Sars2 (Serine--tRNA ligase, mitochondrial) in Rattus norvegicus

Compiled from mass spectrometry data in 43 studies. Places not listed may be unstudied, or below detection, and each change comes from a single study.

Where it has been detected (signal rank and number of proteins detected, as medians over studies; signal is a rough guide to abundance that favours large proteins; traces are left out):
* left ventricle; rank 1300 of 5400 (1 study)
* right ventricle; rank 1400 of 5300 (1 study)
* heart; rank 1500 of 4500 (6 studies, 970 to 2600)
* heart left ventricle; rank 1300 of 3300 (4 studies, 1100 to 1700)
* right atrium; rank 1700 of 5700 (1 study)
* left atrium; rank 1700 of 5600 (1 study)
* cardiomyocytes; rank 1800 of 5500 (1 study)
* Sertoli cells; rank 1700 of 4400 (1 study)
* atrial cardiomyocytes; rank 1700 of 4400 (1 study)
* nucleus accumbens; rank 2100 of 5900 (2 studies, 1700 to 2600)
* INS-1 cells; rank 2000 of 5000 (1 study)
* spermatocytes; rank 1900 of 4300 (1 study)
* frontal cortex; rank 2200 of 5800 (2 studies, 2100 to 2300)
* spermatids; rank 2000 of 4200 (1 study)
* oligodendrocyte precursor cells; rank 1800 of 3400 (1 study)
* kidney tubules; rank 2400 of 5900 (1 study)
* liver; rank 2200 of 4600 (3 studies, 1500 to 3600)
* medial prefrontal cortex; rank 2200 of 4500 (1 study)
* kidney; rank 3000 of 7300 (3 studies, 2600 to 3500)
* medial amygdala; rank 2500 of 4500 (1 study)
* hippocampus; rank 2700 of 5600 (5 studies, 2600 to 3700)
* INS-1E cells; rank 3700 of 10000 (1 study)
* glomerulus; rank 3100 of 6200 (1 study)
* neurointermediate lobe of pituitary; rank 3400 of 7400 (2 studies, 2800 to 4000)
* R28 cells; rank 2600 of 4200 (1 study)
* brain; rank 3200 of 6100 (2 studies, 2000 to 4400)
* cerebellum molecular layer; rank 2900 of 5100 (1 study)
* primitive heart tube; rank 3500 of 7100 (1 study)
* thymus; rank 2600 of 3800 (1 study)
* heart primordium; rank 3600 of 7200 (1 study)
* cerebellar white matter; rank 3100 of 4900 (1 study)
* bone marrow mesenchymal stromal cells; rank 4400 of 7300 (1 study)
* spinal cord; rank 4300 of 6700 (2 studies, 3900 to 4700)

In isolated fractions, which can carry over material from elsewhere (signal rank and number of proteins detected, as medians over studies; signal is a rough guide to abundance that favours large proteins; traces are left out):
* frontal cortex, synaptosomes; rank 1800 of 6700 (1 study)
* INS-1E cells, membranes; rank 2300 of 9300 (1 study)

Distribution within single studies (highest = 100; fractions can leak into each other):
* fractions of INS-1E cells: membranes 100, whole 58, nucleus 28

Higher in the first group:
* 7-day myotubes vs undifferentiated myoblasts [membrane-enriched fraction of rat L6 myoblast cell line differentiated into myotubes]: 1.7-fold (n=3)

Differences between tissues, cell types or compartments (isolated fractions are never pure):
* nucleus vs total lysate [Rattus norvegicus INS-1E cells]: 2.1-fold lower (n=3)
* left atrium vs left ventricle [heart tissue of rats]: 1.8-fold lower (n=3)
* lung vs kidney [Rattus norvegicus]: 4.5-fold lower (n=4)
* testis vs kidney [Rattus norvegicus]: 2.1-fold lower (n=4)